# Rattus norvegicus Syncrip (Heterogeneous nuclear ribonucleoprotein Q)

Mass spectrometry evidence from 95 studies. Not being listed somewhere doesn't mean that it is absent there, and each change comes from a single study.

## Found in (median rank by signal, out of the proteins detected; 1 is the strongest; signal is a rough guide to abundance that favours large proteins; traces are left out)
• atrial cardiomyocytes	#240 of 4400 (1 study)
• RCS cells	#230 of 3400 (1 study)
• astrocytes	#190 of 2200 (2 studies, 150 to 240)
• cardiac fibroblasts	#240 of 2800 (1 study)
• R28 cells	#310 of 4200 (1 study)
• INS-1 832/13 cells	#280 of 3200 (1 study)
• submandibular gland	#350 of 4700 (1 study)
• oligodendrocyte precursor cells	#310 of 3400 (1 study)
• frontal cortex	#400 of 5800 (2 studies, 320 to 490)
• heart primordium	#490 of 7200 (1 study)
• lung	#420 of 5100 (3 studies, 400 to 930)
• ovary	#310 of 2400 (1 study)
• NR8383 cells	#380 of 3700 (2 studies, 300 to 460)
• prostate	#390 of 3900 (1 study)
• INS-1 cells	#460 of 5000 (1 study)
• spleen	#350 of 2600 (1 study)
• INS-1E cells	#550 of 6300 (2 studies, 490 to 620)
• PC12 cells	#420 of 3600 (3 studies, 240 to 850)
• primitive heart tube	#600 of 7100 (1 study)
• cultured neuronal cells	#600 of 6300 (1 study)
• cerebellum molecular layer	#550 of 5100 (1 study)
• thymus	#500 of 3800 (1 study)
• neurointermediate lobe of pituitary	#710 of 7400 (2 studies, 670 to 740)
• NR8383 macrophages	#340 of 1300 (1 study)
• bone marrow mesenchymal stromal cells	#850 of 7300 (1 study)
• cardiomyocytes	#560 of 3000 (3 studies, 360 to 610)
• medial prefrontal cortex	#710 of 4500 (1 study)
• C6 cells	#360 of 1100 (2 studies, 190 to 520)
• cerebellar white matter	#770 of 4900 (1 study)
• cortical neurons	#640 of 3300 (2 studies, 390 to 880)
• hippocampus	#770 of 4400 (9 studies, middle half 760 to 880)
• testis	#660 of 3000 (4 studies, 330 to 1400)
• heart ventricle	#590 of 2100 (1 study)
• colon	#550 of 1800 (1 study)
• lateral septum	#810 of 3800 (1 study)
• glomerulus	#1100 of 6200 (1 study)
• nucleus accumbens	#1100 of 5900 (2 studies, 930 to 1200)
• skeletal muscle	#720 of 2600 (2 studies, 530 to 900)
• plantaris muscle	#500 of 1100 (1 study)
• left atrium	#1100 of 5600 (1 study)
• kidney	#1000 of 4000 (6 studies, 480 to 1500)
• brain	#870 of 3000 (8 studies, middle half 610 to 1000)
• liver	#920 of 3300 (12 studies, middle half 810 to 1100)
• right atrium	#1300 of 5700 (1 study)
• muscle	#660 of 1400 (1 study)
• spinal dorsal horn	#720 of 1700 (1 study)
• left ventricle	#1400 of 5400 (1 study)
• spinal cord	#1400 of 5500 (4 studies, 1100 to 2000)
• heart left ventricle	#1100 of 3300 (3 studies, 900 to 1300)
• right ventricle	#1400 of 5300 (1 study)
• blood	#740 of 1400 (1 study)
• neocortex	#1200 of 3300 (1 study)
• medial amygdala	#1500 of 4500 (1 study)
• heart	#1100 of 2100 (11 studies, middle half 850 to 1200)
• trigeminal ganglion	#1700 of 4800 (1 study)
• kidney tubules	#1900 of 5900 (1 study)
• visual cortex	#1300 of 1900 (1 study)
• cerebral cortex	#2000 of 3900 (1 study)

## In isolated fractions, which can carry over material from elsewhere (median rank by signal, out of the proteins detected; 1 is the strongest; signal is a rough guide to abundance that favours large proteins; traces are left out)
• liver, microsomes	#270 of 5400 (1 study)
• INS-1E cells, membranes	#370 of 9300 (1 study)
• INS-1E cells, nucleus	#600 of 9300 (1 study)
• spermatids, manchette	#260 of 1700 (1 study)
• frontal cortex, synaptosomes	#610 of 6700 (1 study)
• NR8383 cells, culture medium	#230 of 780 (1 study)
• PC12 cells, culture medium	#330 of 1600 (2 studies, 300 to 360)
• L6 myoblasts, membranes	#810 of 6200 (1 study)
• cultured neuronal cells, culture medium	#560 of 2900 (1 study)
• INS-1E cells, cytoplasm	#970 of 6800 (1 study)
• brain, synaptic vesicles	#670 of 3200 (1 study)
• hippocampus, synaptoneurosomes	#910 of 3800 (1 study)

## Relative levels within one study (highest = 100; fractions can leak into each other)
• fractions of INS-1E cells: membranes 100, nucleus 97, whole 56, cytoplasm 43

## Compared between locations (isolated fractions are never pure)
• cytoplasm vs total lysate, in Rattus norvegicus INS-1E cells: 1.7× lower (n=3)
• nucleus vs total lysate, in Rattus norvegicus INS-1E cells: 1.7× higher (n=3)